## Phosphomannomutase (PMM2) in Equus caballus

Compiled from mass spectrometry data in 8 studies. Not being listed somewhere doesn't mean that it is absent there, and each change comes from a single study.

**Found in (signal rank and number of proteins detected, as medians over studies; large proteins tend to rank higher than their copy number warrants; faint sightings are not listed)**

* endometrium [rank 250 of 2000 (1 study)]
* myofibroblasts [rank 730 of 3200 (1 study)]
* articular cartilage [rank 790 of 3000 (1 study)]
* yolk sac fluid [rank 430 of 660 (1 study)]
* right ventricle [rank 1700 of 4600 (1 study)]
* right atrium [rank 1600 of 3900 (2 studies, 1500 to 1700)]
* superficial digital flexor tendon [rank 1800 of 4600 (1 study)]
* common digital extensor tendon [rank 1700 of 3800 (1 study)]
* left atrium [rank 1600 of 3100 (3 studies, 1100 to 1800)]
* deep digital flexor tendon [rank 1900 of 3900 (1 study)]
* left ventricle [rank 1900 of 3600 (2 studies)]